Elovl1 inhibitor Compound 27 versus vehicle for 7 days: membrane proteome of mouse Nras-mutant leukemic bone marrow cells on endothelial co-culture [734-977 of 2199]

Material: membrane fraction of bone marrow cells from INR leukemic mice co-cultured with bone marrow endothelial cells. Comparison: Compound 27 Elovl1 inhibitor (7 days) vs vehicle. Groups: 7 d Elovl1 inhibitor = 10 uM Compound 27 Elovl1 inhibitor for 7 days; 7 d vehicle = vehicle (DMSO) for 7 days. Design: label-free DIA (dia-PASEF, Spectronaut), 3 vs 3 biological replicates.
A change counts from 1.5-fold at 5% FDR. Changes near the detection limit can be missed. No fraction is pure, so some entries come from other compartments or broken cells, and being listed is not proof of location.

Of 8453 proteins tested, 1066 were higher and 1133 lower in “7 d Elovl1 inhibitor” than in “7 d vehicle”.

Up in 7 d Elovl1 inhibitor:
Gene	Accession	Protein name	Fold change	Consistent replicates
Cpe	Q00493	Carboxypeptidase E	2.2x	3/3
Mgst3	Q9CPU4	Glutathione S-transferase 3, mitochondrial	2.2x	3/3
Ap3m2	Q8R2R9	AP-3 complex subunit mu-2	2.2x	3/3
Sfxn3	Q91V61	Sideroflexin-3	2.1x	3/3
Plpp1	Q61469	Phospholipid phosphatase 1	2.1x	3/3
Antxr2	Q6DFX2	Anthrax toxin receptor 2	2.1x	3/3
Adcy6	Q01341	Adenylate cyclase type 6	2.1x	3/3
Dhrs9	Q58NB6	Dehydrogenase/reductase SDR family member 9	2.1x	3/3
Atp6v0c	P63082	V-type proton ATPase 16 kDa proteolipid subunit c	2.1x	3/3
Adipor1	Q91VH1	Adiponectin receptor protein 1	2.1x	3/3
Bcar1	Q61140	Breast cancer anti-estrogen resistance protein 1	2.1x	3/3
Adamts4	Q8BNJ2	A disintegrin and metalloproteinase with thrombospondin motifs 4	2.1x	3/3
Pdpn	Q62011	Podoplanin	2.1x	3/3
Cd300ld	Q8VCH2	CMRF35-like molecule 5	2.1x	3/3
Fam210b	Q9D8B6	Protein FAM210B, mitochondrial	2.1x	3/3
Cdk18	Q04899	Cyclin-dependent kinase 18	2.1x	3/3
Prxl2c	Q9D1A0	Peroxiredoxin-like 2C	2.1x	3/3
Pald1	P70261	Paladin	2.1x	3/3
Fblim1	Q71FD7	Filamin-binding LIM protein 1	2.1x	3/3
Zdhhc14	Q8BQQ1	Palmitoyltransferase ZDHHC14	2.1x	3/3
Jup	Q02257	Junction plakoglobin	2.1x	3/3
Rab3il1	Q8VDV3	Guanine nucleotide exchange factor for Rab-3A	2.1x	3/3
Plau	P06869	Urokinase-type plasminogen activator	2.1x	3/3
Pgam5	Q8BX10	Serine/threonine-protein phosphatase PGAM5, mitochondrial	2.1x	3/3
Eea1	Q8BL66	Early endosome antigen 1	2.1x	3/3
Nceh1	Q8BLF1	Neutral cholesterol ester hydrolase 1	2.1x	3/3
Hvcn1	Q3U2S8	Voltage-gated hydrogen channel 1	2.1x	3/3
Itpr2	Q9Z329	Inositol 1,4,5-trisphosphate-gated calcium channel ITPR2	2.1x	3/3
Arrdc1	Q99KN1	Arrestin domain-containing protein 1	2.1x	3/3
Acer3	Q9D099	Alkaline ceramidase 3	2.1x	3/3
Ap5b1	Q3TAP4	AP-5 complex subunit beta-1	2.1x	3/3
Slc38a9	Q8BGD6	Neutral amino acid transporter 9	2.1x	3/3
Kdelr2	Q9CQM2	ER lumen protein-retaining receptor 2	2.1x	3/3
Trip6	Q9Z1Y4	Thyroid receptor-interacting protein 6	2.1x	3/3
Flrt3	Q8BGT1	Leucine-rich repeat transmembrane protein FLRT3	2.1x	3/3
Map1lc3b	Q9CQV6	Microtubule-associated protein 1 light chain 3 beta	2.1x	3/3
Enpp4	Q8BTJ4	Bis(5'-adenosyl)-triphosphatase enpp4	2.1x	3/3
Tmem106b	Q80X71	Transmembrane protein 106B	2.1x	3/3
St7l	Q8K4P7	Suppressor of tumorigenicity 7 protein-like	2.1x	3/3
Uqcc1	Q9CWU6	Ubiquinol-cytochrome c reductase complex assembly factor 1	2.1x	3/3
Thsd1	Q9JM61	Thrombospondin type-1 domain-containing protein 1	2.1x	3/3
Iqsec2	Q5DU25	IQ motif and SEC7 domain-containing protein 2	2.1x	3/3
Ralgds	Q03385	Ral guanine nucleotide dissociation stimulator	2.1x	3/3
Mmrn2	A6H6E2	Multimerin-2	2.1x	3/3
Scimp	Q3UU41	SLP adapter and CSK-interacting membrane protein	2.1x	3/3
Ly9	Q01965	T-lymphocyte surface antigen Ly-9	2.1x	3/3
Mcub	Q810S1	Calcium uniporter regulatory subunit MCUb, mitochondrial	2.1x	3/3
Lrp1	Q91ZX7	Prolow-density lipoprotein receptor-related protein 1	2.1x	3/3
Sft2d3	Q9CSV6	Vesicle transport protein SFT2C	2.1x	3/3
Cd200r1	Q9ES57	Cell surface glycoprotein CD200 receptor 1	2.1x	3/3
Plpp3	Q99JY8	Phospholipid phosphatase 3	2.1x	3/3
Mroh1	E0CZ22	Maestro heat-like repeat-containing protein family member 1	2.1x	3/3
Ascc3	E9PZJ8	Activating signal cointegrator 1 complex subunit 3	2.1x	3/3
Srd5a3	Q9WUP4	Polyprenal reductase	2.1x	3/3
Traf3	Q60803	TNF receptor-associated factor 3	2.1x	3/3
Psmb6	Q60692	Proteasome subunit beta type-6	2.1x	3/3
Atp6v0d2	Q80SY3	V-type proton ATPase subunit d 2	2.1x	3/3
Loxl2	P58022	Lysyl oxidase homolog 2	2.1x	3/3
Sh3pxd2b	A2AAY5	SH3 and PX domain-containing protein 2B	2.1x	3/3
Slc25a3	Q8VEM8	Solute carrier family 25 member 3	2.1x	3/3
Tgfbr2	Q62312	TGF-beta receptor type-2	2.1x	3/3
Scarf1	Q5ND28	Scavenger receptor class F member 1	2.1x	3/3
Steap3	Q8CI59	Metalloreductase STEAP3	2.1x	3/3
Flt1	P35969	Vascular endothelial growth factor receptor 1	2.1x	3/3
Mpv17	P19258	Mitochondrial inner membrane protein Mpv17	2.1x	3/3
Stmn2	P55821	Stathmin-2	2.1x	3/3
Pld3	O35405	5'-3' exonuclease PLD3	2.1x	3/3
Anxa5	P48036	Annexin A5	2.1x	3/3
Ap3m1	Q9JKC8	AP-3 complex subunit mu-1	2.1x	3/3
Cd200r4	Q6XJV4	Cell surface glycoprotein CD200 receptor 4	2.1x	3/3
Gpsm3	Q3U1Z5	G-protein-signaling modulator 3	2x	3/3
Flvcr1	B2RXV4	Choline/ethanolamine transporter FLVCR1	2x	3/3
Lyset	Q8BH26	Lysosomal enzyme trafficking factor	2x	3/3
Yes1	Q04736	Tyrosine-protein kinase Yes	2x	3/3
Lrrc25	Q8K1T1	Leucine-rich repeat-containing protein 25	2x	3/3
Sqstm1	Q64337	Sequestosome-1	2x	3/3
Il18bp	Q9Z0M9	Interleukin-18-binding protein	2x	3/3
Cd80	Q00609	T-lymphocyte activation antigen CD80	2x	3/3
Cldn5	O54942	Claudin-5	2x	3/3
Folr2	Q05685	Folate receptor beta	2x	3/3
Gpam	Q61586	Glycerol-3-phosphate acyltransferase 1, mitochondrial	2x	3/3
Ctnnb1	Q02248	Catenin beta-1	2x	3/3
Fignl1	Q8BPY9	Fidgetin-like protein 1	2x	3/3
Arhgap12	Q8C0D4	Rho GTPase-activating protein 12	2x	3/3
Dap3	Q9ER88	Small ribosomal subunit protein mS29	2x	3/3
Tmem86a	Q9D8N3	Lysoplasmalogenase TMEM86A	2x	3/3
Usp16	Q99LG0	Ubiquitin carboxyl-terminal hydrolase 16	2x	3/3
Itgad	Q3V0T4	Integrin alpha-D	2x	3/3
Tomm20	Q9DCC8	Mitochondrial import receptor subunit TOM20 homolog	2x	3/3
Dram2	Q9CR48	DNA damage-regulated autophagy modulator protein 2	2x	3/3
Ap3b1	Q9Z1T1	AP-3 complex subunit beta-1	2x	3/3
Exoc3	Q6KAR6	Exocyst complex component 3	2x	3/3
Lsm12	Q9D0R8	Protein LSM12	2x	3/3
Agpat4	Q8K4X7	1-acyl-sn-glycerol-3-phosphate acyltransferase delta	2x	3/3
Stab1	Q8R4Y4	Stabilin-1	2x	3/3
Tmem120a	Q8C1E7	Transmembrane protein 120A	2x	3/3
Tmem82	Q8R115	Transmembrane protein 82	2x	3/3
Atp6v1h	Q8BVE3	V-type proton ATPase subunit H	2x	3/3
Plod2	Q9R0B9	Procollagen-lysine,2-oxoglutarate 5-dioxygenase 2	2x	3/3
Ankfy1	Q810B6	Rabankyrin-5	2x	3/3
Acvrl1	Q61288	Activin receptor type-1-like	2x	3/3
Phospho1	Q8R2H9	Phosphoethanolamine/phosphocholine phosphatase	2x	3/3
Lgals8	Q9JL15	Galectin-8	2x	3/3
Renbp	P82343	N-acylglucosamine 2-epimerase	2x	3/3
Trip4	Q9QXN3	Activating signal cointegrator 1	2x	3/3
Dab2	P98078	Disabled homolog 2	2x	3/3
Myo7a	P97479	Unconventional myosin-VIIa	2x	3/3
Prokr1	Q9JKL1	Prokineticin receptor 1	2x	3/3
Traf1	P39428	TNF receptor-associated factor 1	2x	3/3
Slfn2	Q9Z0I6	Schlafen family member 2	2x	3/3
St6galnac4	Q9R2B6	Alpha-N-acetyl-neuraminyl-2,3-beta-galactosyl-1,3-N-acetyl-galactosaminide alpha-2,6-sialyltransferase	2x	3/3
Ccr2	P51683	C-C chemokine receptor type 2	2x	3/3
FAM120A	Q6A0A9	Constitutive coactivator of PPAR-gamma-like protein 1	2x	3/3
Trim30a	P15533	Tripartite motif-containing protein 30A	2x	3/3
Gch1	Q05915	GTP cyclohydrolase 1	2x	3/3
Lpxn	Q99N69	Leupaxin	2x	3/3
Cln3	Q61124	Battenin	2x	3/3
Tmod1	P49813	Tropomodulin-1	2x	3/3
Slc48a1	Q9D8M3	Heme transporter HRG1	2x	3/3
Erbb2	P70424	Receptor tyrosine-protein kinase erbB-2	2x	3/3
Mrpl17	Q9D8P4	Large ribosomal subunit protein bL17m	2x	3/3
Glrx2	Q923X4	Glutaredoxin-2, mitochondrial	2x	3/3

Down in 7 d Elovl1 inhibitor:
Gene name	Accession	Description	Fold change	Consistent replicates
Nme4	Q9WV84	Nucleoside diphosphate kinase, mitochondrial	2.3x	3/3
Ruvbl1	P60122	RuvB-like 1	2.3x	3/3
Fam185a	Q7TPD2	Protein FAM185A	2.3x	3/3
Pbdc1	Q9D0B6	Protein PBDC1	2.3x	3/3
Tet2	Q4JK59	Methylcytosine dioxygenase TET2	2.3x	2/2
Hsf1	P38532	Heat shock factor protein 1	2.3x	3/3
Pals2	Q9JLB0	Protein PALS2	2.3x	3/3
Afg1l	Q3V384	AFG1-like ATPase	2.3x	3/3
Ccdc137	Q8R0K4	Coiled-coil domain-containing protein 137	2.3x	3/3
Mrpl50	Q8VDT9	Large ribosomal subunit protein mL50	2.3x	3/3
Ubn2	Q80WC1	Ubinuclein-2	2.3x	3/3
Itga2b	Q9QUM0	Integrin alpha-IIb	2.3x	3/3
Nthl1	O35980	Endonuclease III-like protein 1	2.3x	3/3
Whr1	Q9JHN8	Winged helix repair factor 1	2.3x	3/3
Fes	P16879	Tyrosine-protein kinase Fes/Fps	2.3x	3/3
Mta2	Q9R190	Metastasis-associated protein MTA2	2.3x	3/3
Septin1	P42209	Septin-1	2.3x	3/3
Orc5	Q9WUV0	Origin recognition complex subunit 5	2.3x	3/3
Pus7	Q91VU7	Pseudouridylate synthase 7 homolog	2.3x	3/3
Sirt3	Q8R104	NAD-dependent protein deacetylase sirtuin-3	2.3x	3/3
Wtap	Q9ER69	Pre-mRNA-splicing regulator WTAP	2.3x	3/3
Tmem119	Q8R138	Transmembrane protein 119	2.3x	3/3
Rad51ap1	Q8C551	RAD51-associated protein 1	2.2x	3/3
Nup58	Q8R332	Nucleoporin p58/p45	2.2x	3/3
Chp1	P61022	Calcineurin B homologous protein 1	2.2x	3/3
Polr2d	Q9D7M8	DNA-directed RNA polymerase II subunit RPB4	2.2x	3/3
Tmprss11g	Q8BZ10	Transmembrane protease serine 11G	2.2x	2/2
Plaat3	Q8R3U1	Phospholipase A and acyltransferase 3	2.2x	3/3
Reep6	Q9JM62	Receptor expression-enhancing protein 6	2.2x	3/3
Msl2	Q69ZF8	E3 ubiquitin-protein ligase MSL2	2.2x	3/3
Shmt2	Q9CZN7	Serine hydroxymethyltransferase, mitochondrial	2.2x	3/3
Gins4	Q99LZ3	DNA replication complex GINS protein SLD5	2.2x	3/3
Ikbkg	O88522	NF-kappa-B essential modulator	2.2x	3/3
Ubxn7	Q6P5G6	UBX domain-containing protein 7	2.2x	3/3
Tpr	F6ZDS4	Nucleoprotein TPR	2.2x	3/3
Baz2b	A2AUY4	Bromodomain adjacent to zinc finger domain protein 2B	2.2x	3/3
Emsy	Q8BMB0	BRCA2-interacting transcriptional repressor EMSY	2.2x	3/3
H2-DMa	P28078	Class II histocompatibility antigen, M alpha chain	2.2x	3/3
Fkbp11	Q9D1M7	Peptidyl-prolyl cis-trans isomerase FKBP11	2.2x	3/3
Scaf4	Q7TSH6	SR-related and CTD-associated factor 4	2.2x	3/3
Nxn	P97346	Nucleoredoxin	2.2x	3/3
Guk1	Q64520	Guanylate kinase	2.2x	3/3
Rbm39	Q8VH51	RNA-binding protein 39	2.2x	3/3
Morc3	F7BJB9	MORC family CW-type zinc finger protein 3	2.2x	3/3
Emilin1	Q99K41	EMILIN-1	2.2x	3/3
Tst	P52196	Thiosulfate sulfurtransferase	2.2x	3/3
Arl11	Q6P3A9	ADP-ribosylation factor-like protein 11	2.2x	3/3
Smarcc1	P97496	SWI/SNF complex subunit SMARCC1	2.2x	3/3
Prkar1a	Q9DBC7	cAMP-dependent protein kinase type I-alpha regulatory subunit	2.2x	3/3
Nol10	Q5RJG1	Nucleolar protein 10	2.2x	3/3
Hells	Q60848	Lymphocyte-specific helicase	2.2x	3/3
Hibch	Q8QZS1	3-hydroxyisobutyryl-CoA hydrolase, mitochondrial	2.2x	3/3
Sri	Q6P069	Sorcin	2.2x	3/3
Sp110	Q8BVK9	Sp110 nuclear body protein	2.2x	3/3
Wiz	O88286	Protein Wiz	2.2x	3/3
Smarca5	Q91ZW3	SWI/SNF-related matrix-associated actin-dependent regulator of chromatin subfamily A member 5	2.2x	3/3
Ttc32	Q9DAC7	Tetratricopeptide repeat protein 32	2.2x	2/2
Eef1akmt1	Q9CY45	EEF1A lysine methyltransferase 1	2.2x	3/3
Rabif	Q91X96	Guanine nucleotide exchange factor MSS4	2.2x	3/3
Nrm	Q8VC65	Nurim	2.2x	3/3
Cbx4	O55187	E3 SUMO-protein ligase CBX4	2.2x	3/3
Ahctf1	Q8CJF7	Protein ELYS	2.2x	3/3
Ddx42	Q810A7	ATP-dependent RNA helicase DDX42	2.2x	3/3
Sema4a	Q62178	Semaphorin-4A	2.2x	3/3
Drap1	Q9D6N5	Dr1-associated corepressor	2.2x	3/3
Metap1d	Q9CPW9	Methionine aminopeptidase 1D, mitochondrial	2.2x	3/3
Hibadh	Q99L13	3-hydroxyisobutyrate dehydrogenase, mitochondrial	2.2x	3/3
Ruvbl2	Q9WTM5	RuvB-like 2	2.2x	3/3
Nup98	Q6PFD9	Nuclear pore complex protein Nup98-Nup96	2.2x	3/3
Rrm2	P11157	Ribonucleoside-diphosphate reductase subunit M2	2.2x	3/3
Slc7a5	Q9Z127	Large neutral amino acids transporter small subunit 1	2.2x	3/3
Nt5e	Q61503	5'-nucleotidase	2.2x	3/3
Rusc1	Q8BG26	AP-4 complex accessory subunit RUSC1	2.2x	3/3
Timm13	P62075	Mitochondrial import inner membrane translocase subunit Tim13	2.2x	3/3
Rbx1	P62878	E3 ubiquitin-protein ligase RBX1	2.1x	3/3
Ccm2	Q8K2Y9	Cerebral cavernous malformations protein 2 homolog	2.1x	3/3
Cops4	O88544	COP9 signalosome complex subunit 4	2.1x	3/3
Plch1	Q4KWH5	1-phosphatidylinositol 4,5-bisphosphate phosphodiesterase eta-1	2.1x	3/3
Rcor1	Q8CFE3	REST corepressor 1	2.1x	3/3
Tgfbi	P82198	Transforming growth factor-beta-induced protein ig-h3	2.1x	3/3
Ppid	Q9CR16	Peptidyl-prolyl cis-trans isomerase D	2.1x	3/3
Rprd1b	Q9CSU0	Regulation of nuclear pre-mRNA domain-containing protein 1B	2.1x	3/3
Ptk7	Q8BKG3	Inactive tyrosine-protein kinase 7	2.1x	3/3
Grwd1	Q810D6	Glutamate-rich WD repeat-containing protein 1	2.1x	3/3
S1pr4	Q9Z0L1	Sphingosine 1-phosphate receptor 4	2.1x	3/3
Ramp1	Q9WTJ5	Receptor activity-modifying protein 1	2.1x	3/3
Trps1	Q925H1	Zinc finger transcription factor Trps1	2.1x	3/3
Sf3b4	Q8QZY9	Splicing factor 3B subunit 4	2.1x	3/3
Nsun2	Q1HFZ0	RNA cytosine C(5)-methyltransferase NSUN2	2.1x	3/3
Tcp11l2	Q8K1H7	T-complex protein 11-like protein 2	2.1x	3/3
Sccpdh	Q8R127	Saccharopine dehydrogenase-like oxidoreductase	2.1x	3/3
Cyth2	P63034	Cytohesin-2	2.1x	3/3
Polr1c	P52432	DNA-directed RNA polymerases I and III subunit RPAC1	2.1x	3/3
Trir	Q9D735	Telomerase RNA component interacting RNase	2.1x	3/3
Parp3	Q3ULW8	Protein mono-ADP-ribosyltransferase PARP3	2.1x	3/3
Gna14	P30677	Guanine nucleotide-binding protein subunit alpha-14	2.1x	3/3
Tspan13	Q9D8C2	Tetraspanin-13	2.1x	3/3
Itpa	Q9D892	Inosine triphosphate pyrophosphatase	2.1x	3/3
Rap1gap2	Q5SVL6	Rap1 GTPase-activating protein 2	2.1x	3/3
Ube2w	Q8VDW4	Ubiquitin-conjugating enzyme E2 W	2.1x	3/3
Setd7	Q8VHL1	Histone-lysine N-methyltransferase SETD7	2.1x	3/3
Bmx	P97504	Cytoplasmic tyrosine-protein kinase BMX	2.1x	3/3
Kbtbd11	Q8BNW9	Kelch repeat and BTB domain-containing protein 11	2.1x	2/2
Arid4b	A2CG63	AT-rich interactive domain-containing protein 4B	2.1x	3/3
Cdca8	Q8BHX3	Borealin	2.1x	3/3
Zc3h14	Q8BJ05	Zinc finger CCCH domain-containing protein 14	2.1x	3/3
Itih5	Q8BJD1	Inter-alpha-trypsin inhibitor heavy chain H5	2.1x	3/3
Mre11	Q61216	Double-strand break repair protein MRE11	2.1x	3/3
Pwp2	Q8BU03	Periodic tryptophan protein 2 homolog	2.1x	3/3
Kif15	Q6P9L6	Kinesin-like protein KIF15	2.1x	3/3
Ckmt1	P30275	Creatine kinase U-type, mitochondrial	2.1x	3/3
Spag7	Q7TNE3	Sperm-associated antigen 7	2.1x	3/3
Eeig1	Q78T81	Early estrogen-induced gene 1 protein	2.1x	3/3
Atg14	Q8CDJ3	Beclin 1-associated autophagy-related key regulator	2.1x	3/3
Ccar1	Q8CH18	Cell division cycle and apoptosis regulator protein 1	2.1x	3/3
Srbd1	Q497V5	S1 RNA-binding domain-containing protein 1	2.1x	3/3
Dnajc19	Q9CQV7	Mitochondrial import inner membrane translocase subunit TIM14	2.1x	3/3
Rcor3	Q6PGA0	REST corepressor 3	2.1x	3/3
Shmt1	P50431	Serine hydroxymethyltransferase, cytosolic	2.1x	3/3
Vrk3	Q8K3G5	Serine/threonine-protein kinase VRK3	2.1x	3/3
Mtres1	Q9CQF4	Mitochondrial transcription rescue factor 1	2.1x	3/3
Hnrnpm	Q9D0E1	Heterogeneous nuclear ribonucleoprotein M	2.1x	3/3